Title: DHODH (Dihydroorotate dehydrogenase (quinone), mitochondrial), Chlorocebus sabaeus

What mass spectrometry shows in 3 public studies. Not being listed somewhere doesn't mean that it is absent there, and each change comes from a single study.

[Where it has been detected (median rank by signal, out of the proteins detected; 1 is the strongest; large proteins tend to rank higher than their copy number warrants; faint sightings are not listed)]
Vero E6 cells	#2300 of 5100 (2 studies, 1600 to 3000)
Vero E6 cells (Chlorocebus sabaeus with Severe acute respiratory syndrome coronavirus 2)	#2400 of 5200 (2 studies, 2100 to 2700)
COS-7 cells	#4800 of 7900 (1 study)